## RHTO_04519 (Cell division control protein Cdc12) in Rhodotorula toruloides [M7WFY9]

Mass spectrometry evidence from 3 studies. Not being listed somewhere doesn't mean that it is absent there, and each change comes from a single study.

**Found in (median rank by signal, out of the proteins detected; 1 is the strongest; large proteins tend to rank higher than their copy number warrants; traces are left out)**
cultured cells: #550 of 2800 (3 studies, 440 to 640)

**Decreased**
120 h stationary phase vs 48 h exponential phase, in Rhodotorula toruloides cells grown on xylose in batch bioreactors: 1.5-fold (n=3)
168 h late stationary phase vs 48 h exponential phase, in Rhodotorula toruloides cells grown on xylose in batch bioreactors: 1.6-fold (n=3)